Pseudomonas putida K(+)/H(+) antiporter NhaP2 (nhaP2) [Q88CW4]

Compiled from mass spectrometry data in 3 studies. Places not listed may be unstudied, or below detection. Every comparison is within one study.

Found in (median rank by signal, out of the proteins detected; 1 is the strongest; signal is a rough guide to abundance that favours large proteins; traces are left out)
- cultured cells | #1300 of 2700 (2 studies, 990 to 1600)

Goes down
- Pseudomonas putida KT2440 CRISPRi strains engineered for isoprenol production | CRISPRi PP_0368+PP_0751+PP_0813 vs control strain | 2.4× (n=3)
- Pseudomonas putida KT2440 CRISPRi strains engineered for isoprenol production | CRISPRi PP_0812+PP_2136 vs control strain | 2.1× (n=3)
- rhamnolipid-producing Pseudomonas putida JAG1 (KT2440 derivative) cells grown in M9 mineral medium | acetate vs glucose as sole carbon source | 1.6× (n=5)